dbn1 (Drebrin) in Danio rerio [E7F192]

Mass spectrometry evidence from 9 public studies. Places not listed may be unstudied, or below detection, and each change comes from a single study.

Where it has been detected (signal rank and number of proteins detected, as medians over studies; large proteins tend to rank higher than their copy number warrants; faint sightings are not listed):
- embryo [no. 910 of 4600 (2 studies, 900 to 920)]
- medulla oblongata [no. 380 of 580 (1 study)]
- eye [no. 900 of 2700 (1 study)]
- larva [no. 1500 of 6000 (1 study)]
- PAC2 cells [no. 2200 of 6400 (1 study)]
- endothelial cells [no. 1300 of 2000 (1 study)]
- larval trunk [no. 3000 of 5700 (1 study)]
- atrium [no. 3100 of 5300 (1 study)]
- ventricle [no. 3100 of 5000 (1 study)]

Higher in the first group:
- zebrafish PAC2 embryonic cell line cultured cells | day 14 (stationary phase) vs day 8 (exponential phase) | 1.6-fold (n=4)